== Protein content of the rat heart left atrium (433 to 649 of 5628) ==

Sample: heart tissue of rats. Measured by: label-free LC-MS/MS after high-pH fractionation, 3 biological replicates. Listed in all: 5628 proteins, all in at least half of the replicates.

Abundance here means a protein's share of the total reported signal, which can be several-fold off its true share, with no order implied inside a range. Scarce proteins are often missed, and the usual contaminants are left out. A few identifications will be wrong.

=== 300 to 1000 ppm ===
Adh5 Alcohol dehydrogenase class-3 [P12711]
Ak2 adenylate kinase 2 [ENSRNOP00000000134]
Ak3 adenylate kinase 3 [ENSRNOP00000020744]
Aldh7a1 Alpha-aminoadipic semialdehyde dehydrogenase [Q64057]
Bag3 Bcl2-associated athanogene 3 [ENSRNOP00000027616]
Bcam Basal cell adhesion molecule [Q9ESS6]
Cap1 CAP, adenylate cyclase-associated protein 1 (yeast) [ENSRNOP00000018711]
Ccdc141 Coiled-coil domain-containing protein 141 [D3ZEY0]
Clic4 chloride intracellular channel 4 [ENSRNOP00000024464]
Col6a1 collagen, type VI, alpha 1 [ENSRNOP00000001679]
Copa coatomer protein complex subunit alpha [ENSRNOP00000008518]
Crp C-reactive protein, pentraxin-related [ENSRNOP00000000058]
Ctsd cathepsin D [ENSRNOP00000027407]
Dag1 dystroglycan 1 (dystrophin-associated glycoprotein 1) [ENSRNOP00000026327]
Dbi diazepam binding inhibitor (GABA receptor modulator, acyl-CoA binding protein) [ENSRNOP00000066874]
Dctn1 dynactin 1 [ENSRNOP00000059076]
Dctn2 Dynactin subunit 2 [Q6AYH5]
Dnm2 dynamin 2 [ENSRNOP00000060296]
Dnpep aspartyl aminopeptidase [ENSRNOP00000026799]
Eea1 early endosome antigen 1 [ENSRNOP00000029575]
Eif3a Eukaryotic translation initiation factor 3 subunit A [Q1JU68]
Epb41l2 erythrocyte membrane protein band 4.1-like 2 [ENSRNOP00000058049]
Esd esterase D [ENSRNOP00000013324]
Fhl2 Four and a half LIM domains protein 2 [O35115]
Flnb filamin B, beta [ENSRNOP00000061198]
Gnb2l1 guanine nucleotide binding protein (G protein), beta polypeptide 2 like 1 [ENSRNOP00000003334]
Gpd1l glycerol-3-phosphate dehydrogenase 1-like [ENSRNOP00000036106]
H1f0 H1 histone family, member 0 [ENSRNOP00000053053]
Hint2 histidine triad nucleotide binding protein 2 [ENSRNOP00000021387]
Hk2 Hexokinase-2 [P27881]
Iffo2 taste receptor, type 1, member 2 [ENSRNOP00000062857]
Iqgap1 IQ motif containing GTPase activating protein 1 [ENSRNOP00000018021]
Klhl41 Kelch-like protein 41 [Q9ER30]
Lamb2 laminin, beta 2 [ENSRNOP00000065052]
Mif Macrophage migration inhibitory factor [P30904]
Mrps36 mitochondrial ribosomal protein S36 [ENSRNOP00000065298]
Mtch2 mitochondrial carrier 2 [ENSRNOP00000011846]
Mthfd1 methylenetetrahydrofolate dehydrogenase (NADP+ dependent) 1, methenyltetrahydrofolate cyclohydrolase, formyltetrahydrofolate synthetase [ENSRNOP00000008374]
Myh4 myosin, heavy chain 4, skeletal muscle [ENSRNOP00000046362]
Ndrg2 NDRG family member 2 [ENSRNOP00000042949]
Ndufs4 NADH dehydrogenase [ubiquinone] iron-sulfur protein 4, mitochondrial [Q5XIF3]
Ndufs5b NADH dehydrogenase (ubiquinone) Fe-S protein 5 [ENSRNOP00000048968]
Ndufs7 NADH dehydrogenase (ubiquinone) Fe-S protein 7 [ENSRNOP00000037256]
Pcmt1 protein-L-isoaspartate (D-aspartate) O-methyltransferase 1 [ENSRNOP00000019623]
Pdgfrb platelet derived growth factor receptor, beta polypeptide [ENSRNOP00000060534]
Pdk2 pyruvate dehydrogenase kinase, isozyme 2 [ENSRNOP00000005641]
Ppp1cb Serine/threonine-protein phosphatase PP1-beta catalytic subunit [P62142]
Prkar1a protein kinase, cAMP-dependent, regulatory, type I, alpha [ENSRNOP00000067771]
Psap prosaposin [ENSRNOP00000000696]
Psma6 Proteasome subunit alpha type-6 [P60901]
Psmc2 proteasome (prosome, macropain) 26S subunit, ATPase 2 [ENSRNOP00000016450]
Psmc4 26S proteasome regulatory subunit 6B [Q63570]
Ptgr2 prostaglandin reductase 2 [ENSRNOP00000055851]
Ran/Rasl2-9 GTP-binding nuclear protein Ran [P62828]
RGD1310507 similar to RIKEN cDNA 1300017J02 [ENSRNOP00000053319]
Rpl12 Large ribosomal subunit protein uL11 [P23358]
Rpl6 ribosomal protein L6 [ENSRNOP00000038065]
Rps8 ribosomal protein S8 [ENSRNOP00000025796]
Rps9 ribosomal protein S9 [ENSRNOP00000031156]
Rtn4 reticulon 4 [ENSRNOP00000006443]
Sfpq splicing factor proline/glutamine-rich [ENSRNOP00000018049]
Sorbs1 sorbin and SH3 domain containing 1 [ENSRNOP00000021289]
Trap1 TNF receptor-associated protein 1 [ENSRNOP00000008966]
Ttn titin [ENSRNOP00000034905]
Tubb5 tubulin, beta 5 class I [ENSRNOP00000001095]
Usp5 ubiquitin specific peptidase 5 (isopeptidase T) [ENSRNOP00000020785]

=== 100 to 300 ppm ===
Abca8a ATP-binding cassette, subfamily A (ABC1), member 8a [ENSRNOP00000005665]
Acacb acetyl-CoA carboxylase beta [ENSRNOP00000060736]
Acad8 acyl-Coenzyme A dehydrogenase family, member 8 [ENSRNOP00000067711]
Acadsb acyl-CoA dehydrogenase, short/branched chain [ENSRNOP00000027999]
Acot13 acyl-CoA thioesterase 13 [ENSRNOP00000024878]
Acot9 acyl-CoA thioesterase 9 [ENSRNOP00000005033]
Actr1a ARP1 actin-related protein 1 homolog A, centractin alpha (yeast) [ENSRNOP00000026792]
Adsl adenylosuccinate lyase [ENSRNOP00000025193]
Afg3l2 AFG3-like AAA ATPase 2 [ENSRNOP00000024632]
Akr1c15 Aldo-keto reductase family 1 member C15 [D3ZF77]
Anp32a acidic leucine-rich nuclear phosphoprotein 32 family member A-like [ENSRNOP00000066098]
Ap2a2 adaptor-related protein complex 2, alpha 2 subunit [ENSRNOP00000060992]
Apool apolipoprotein O-like [ENSRNOP00000005997]
Aprt adenine phosphoribosyl transferase [ENSRNOP00000061449]
Atad1 ATPase family, AAA domain containing 1 [ENSRNOP00000014684]
Bcat2 branched chain amino acid transaminase 2, mitochondrial [ENSRNOP00000028474]
Bckdha branched chain ketoacid dehydrogenase E1, alpha polypeptide [ENSRNOP00000027995]
C1qbp complement component 1, q subcomponent binding protein [ENSRNOP00000031020]
Calu calumenin [ENSRNOP00000008356]
Camk2d Calcium/calmodulin-dependent protein kinase type II subunit delta [P15791]
Cdh2 cadherin 2 [ENSRNOP00000021170]
Ces1d carboxylesterase 1D [ENSRNOP00000021812]
Chchd3 coiled-coil-helix-coiled-coil-helix domain containing 3 [ENSRNOP00000018001]
Copb1 coatomer protein complex, subunit beta 1 [ENSRNOP00000016292]
Cops5 COP9 signalosome subunit 5 [ENSRNOP00000008877]
Cse1l CSE1 chromosome segregation 1-like (yeast) [ENSRNOP00000010210]
Cstb Cystatin-B [P01041]
Cyc1 cytochrome c-1 [ENSRNOP00000017067]
Dars1 Aspartate--tRNA ligase, cytoplasmic [P15178]
Dcn Decorin [Q01129]
Ddah1 N(G),N(G)-dimethylarginine dimethylaminohydrolase 1 [O08557]
Ddb1 damage-specific DNA binding protein 1, 127kDa [ENSRNOP00000028188]
Ddx1 ATP-dependent RNA helicase DDX1 [Q641Y8]
Ddx39b Spliceosome RNA helicase Ddx39b [Q63413]
Ddx3y DEAD (Asp-Glu-Ala-Asp) box helicase 3, Y-linked [ENSRNOP00000003378]
Dmd dystrophin [ENSRNOP00000032859]
Eif4g1 eukaryotic translation initiation factor 4 gamma, 1 [ENSRNOP00000049629]
Elob transcription elongation factor B (SIII), polypeptide 2 [ENSRNOP00000006892]
ENSRNOG00000023227 Uncharacterized protein [ENSRNOP00000062678]
ENSRNOG00000045538 Uncharacterized protein [ENSRNOP00000064705]
ENSRNOG00000048564 ribosomal protein S12-like [ENSRNOP00000066157]
Ezr Ezrin [P31977]
F2 coagulation factor II [ENSRNOP00000022233]
Fabp5 fatty acid binding protein 5, epidermal [ENSRNOP00000064809]
Fam120a family with sequence similarity 120A [ENSRNOP00000057305]
Fermt2 fermitin family member 2 [ENSRNOP00000012400]
Gfm1 G elongation factor, mitochondrial 1 [ENSRNOP00000040081]
Glrx3 Glutaredoxin-3 [Q9JLZ1]
Gnai2 Guanine nucleotide-binding protein G(i) subunit alpha-2 [P04897]
Gsta3 Glutathione S-transferase alpha-3 [P04904]
Gstk1 Glutathione S-transferase kappa 1 [P24473]
Gyg1 glycogenin 1 [ENSRNOP00000014837]
Gys1 Glycogen [starch] synthase, muscle [A2RRU1]
Hdlbp high density lipoprotein binding protein [ENSRNOP00000048476]
Hhatl hedgehog acyltransferase-like [ENSRNOP00000026261]
Hibch 3-hydroxyisobutyryl-CoA hydrolase, mitochondrial [Q5XIE6]
Hnrnpa1 heterogeneous nuclear ribonucleoprotein A1 [ENSRNOP00000052160]
Hnrnpm heterogeneous nuclear ribonucleoprotein M [ENSRNOP00000032108]
Hsd17b4 hydroxysteroid (17-beta) dehydrogenase 4 [ENSRNOP00000021646]
Hyou1 hypoxia up-regulated 1 [ENSRNOP00000039172]
Iars isoleucyl-tRNA synthetase [ENSRNOP00000019862]
Igkc immunoglobulin kappa constant [ENSRNOP00000066644]
Ipo5 importin 5 [ENSRNOP00000014859]
Itgb1 integrin, beta 1 [ENSRNOP00000014785]
Itih1 inter-alpha trypsin inhibitor, heavy chain 1 [ENSRNOP00000041165]
Itih2 inter-alpha trypsin inhibitor, heavy chain 2 [ENSRNOP00000036443]
Kng2 kininogen 2 [ENSRNOP00000065146]
Lama4 laminin, alpha 4 [ENSRNOP00000000737]
Lgals5 lectin, galactose binding, soluble 5 [ENSRNOP00000016897]
LOC684828 similar to Histone H1.2 (H1 VAR.1) (H1c) [ENSRNOP00000065338]
Macrod1 MACRO domain containing 1 [ENSRNOP00000028749]
Map1a microtubule-associated protein 1A [ENSRNOP00000019320]
Mpc2 Mitochondrial pyruvate carrier 2 [P38718]
Myl3 Myosin light chain 3 [P16409]
Ncl nucleolin [ENSRNOP00000024712]
Ndufa11 NADH dehydrogenase (ubiquinone) 1 alpha subcomplex 11 [ENSRNOP00000064246]
Ndufa12 NADH dehydrogenase (ubiquinone) 1 alpha subcomplex, 12 [ENSRNOP00000010117]
Ndufa7 NADH dehydrogenase (ubiquinone) 1 alpha subcomplex, 7 [ENSRNOP00000009425]
Ndufb10 NADH dehydrogenase (ubiquinone) 1 beta subcomplex, 10 [ENSRNOP00000019624]
Ndufb4 similar to NADH dehydrogenase (ubiquinone) 1 beta subcomplex, 4, 15kDa [ENSRNOP00000003674]
Ndufb7 NADH dehydrogenase (ubiquinone) 1 beta subcomplex, 7 [ENSRNOP00000034511]
Ndufb9 NADH dehydrogenase (ubiquinone) 1 beta subcomplex, 9 [ENSRNOP00000012616]
Ndufc2 NADH dehydrogenase (ubiquinone) 1, subcomplex unknown, 2 [ENSRNOP00000016509]
Ndufs8 NADH dehydrogenase (ubiquinone) Fe-S protein 8 [ENSRNOP00000023526]
Nsfl1c NSFL1 (p97) cofactor (p47) [ENSRNOP00000011654]
Nt5c3a 5-nucleotidase, cytosolic IIIA [ENSRNOP00000055497]
Nucb1 nucleobindin 1 [ENSRNOP00000028390]
Ola1 Obg-like ATPase 1 [A0JPJ7]
Pabpc4 poly(A) binding protein, cytoplasmic 4 [ENSRNOP00000053432]
Pcbp2 poly(rC) binding protein 2 [ENSRNOP00000052173]
Pdcd6ip Programmed cell death 6-interacting protein [Q9QZA2]
Pdhx pyruvate dehydrogenase complex, component X [ENSRNOP00000009552]
Pdlim3 PDZ and LIM domain 3 [ENSRNOP00000017054]
Pfkp ATP-dependent 6-phosphofructokinase, platelet type [P47860]
Pitrm1 pitrilysin metallopeptidase 1 [ENSRNOP00000063283]
Pmpca peptidase (mitochondrial processing) alpha [ENSRNOP00000037642]
Pnp Purine nucleoside phosphorylase [P85973]
Ppa2 pyrophosphatase (inorganic) 2 [ENSRNOP00000016195]
Ppib Peptidyl-prolyl cis-trans isomerase B [P24368]
Prkaca protein kinase, cAMP-dependent, catalytic, alpha [ENSRNOP00000044732]
Prkar2a cAMP-dependent protein kinase type II-alpha regulatory subunit [P12368]
Psma1 Proteasome subunit alpha type-1 [P18420]
Psma3 proteasome (prosome, macropain) subunit, alpha type 3 [ENSRNOP00000010753]
Psma5 proteasome (prosome, macropain) subunit, alpha type 5 [ENSRNOP00000026928]
Psma7 proteasome (prosome, macropain) subunit, alpha type 7 [ENSRNOP00000011724]
Psmc1 proteasome (prosome, macropain) 26S subunit, ATPase, 1 [ENSRNOP00000005329]
Psmc3 proteasome (prosome, macropain) 26S subunit, ATPase 3 [ENSRNOP00000015757]
Psmc5 proteasome (prosome, macropain) 26S subunit, ATPase, 5 [ENSRNOP00000013997]
Psmc6 proteasome (prosome, macropain) 26S subunit, ATPase, 6 [ENSRNOP00000009649]
Psmd11 proteasome (prosome, macropain) 26S subunit, non-ATPase, 11 [ENSRNOP00000062146]
Psmd3 proteasome (prosome, macropain) 26S subunit, non-ATPase, 3 [ENSRNOP00000037928]
Psmd6 proteasome (prosome, macropain) 26S subunit, non-ATPase, 6 [ENSRNOP00000009249]
Rab2a RAB2A, member RAS oncogene family [ENSRNOP00000008522]
Rab6a RAB6A, member RAS oncogene family [ENSRNOP00000025104]
Rab7a Ras-related protein Rab-7a [P09527]
Rap1a Ras-related protein Rap-1A [P62836]
Reep5 receptor accessory protein 5 [ENSRNOP00000027345]
Rmdn1 Regulator of microtubule dynamics protein 1 [Q4G069]
Rnh1 ribonuclease/angiogenin inhibitor 1 [ENSRNOP00000022241]
Rpl10a Large ribosomal subunit protein uL1 [P62907]
Rpl18 ribosomal protein L18 [ENSRNOP00000028555]
Rpl3 ribosomal protein L3 [ENSRNOP00000060662]
Rpl30 ribosomal protein L30 [ENSRNOP00000054398]
Rpl5 Large ribosomal subunit protein uL18 [P09895]
Rpl8 60S ribosomal protein L8-like [ENSRNOP00000067080]
Rps16 ribosomal protein S16 [ENSRNOP00000026576]
Rps4x Small ribosomal subunit protein eS4 [P62703]
Rtn3 Reticulon-3 [Q6RJR6]
Samm50 Sorting and assembly machinery component 50 homolog [Q6AXV4]
Serpinb6 serpin peptidase inhibitor, clade B (ovalbumin), member 6 [ENSRNOP00000024161]
Sgca sarcoglycan, alpha (dystrophin-associated glycoprotein) [ENSRNOP00000005381]
Sgcg sarcoglycan, gamma (dystrophin-associated glycoprotein) [ENSRNOP00000019639]
Shmt2 serine hydroxymethyltransferase 2 (mitochondrial) [ENSRNOP00000011082]
Slc25a20 solute carrier family 25 (carnitine/acylcarnitine translocase), member 20 [ENSRNOP00000027520]
Slc8a1 solute carrier family 8 (sodium/calcium exchanger), member 1 [ENSRNOP00000040751]
Sntb1 syntrophin, beta 1 [ENSRNOP00000006423]
Sorbs2 sorbin and SH3 domain containing 2 [ENSRNOP00000029182]
Speg Striated muscle-specific serine/threonine-protein kinase [Q63638]
Tpm4 tropomyosin 4 [ENSRNOP00000021073]
Tppp Tubulin polymerization-promoting protein [D3ZQL7]
Trim72 Tripartite motif-containing protein 72 [A0JPQ4]
Txnl1 Thioredoxin-like protein 1 [Q920J4]
Txnrd2 Thioredoxin reductase 2, mitochondrial [Q9Z0J5]
Ubr4 ubiquitin protein ligase E3 component n-recognin 4 [ENSRNOP00000032156]
Uqcrh ubiquinol-cytochrome c reductase hinge protein [ENSRNOP00000016751]
Uso1 USO1 vesicle transport factor [ENSRNOP00000003277]
Vapa Vesicle-associated membrane protein-associated protein A [Q9Z270]
Vapb Vesicle-associated membrane protein-associated protein B [Q9Z269]
Vnn1 vanin 1 [ENSRNOP00000021694]
Vwa8 von Willebrand factor A domain containing 8 [ENSRNOP00000013780]
Xdh xanthine dehydrogenase [ENSRNOP00000009634]